ubiG Ubiquinone biosynthesis O-methyltransferase, Proteus mirabilis [B4EZ30]

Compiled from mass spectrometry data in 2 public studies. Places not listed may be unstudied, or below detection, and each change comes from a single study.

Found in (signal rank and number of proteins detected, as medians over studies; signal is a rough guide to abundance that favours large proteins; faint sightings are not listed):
- cultured cells	no. 650 of 1700 (1 study)
- biofilm (Proteus mirabilis with Escherichia coli)	no. 1800 of 5300 (1 study)
- biofilm (Proteus mirabilis with Enterococcus faecalis)	no. 1800 of 5000 (1 study)
- biofilm (Proteus mirabilis with Escherichia coli with Enterococcus faecalis)	no. 2000 of 5700 (1 study)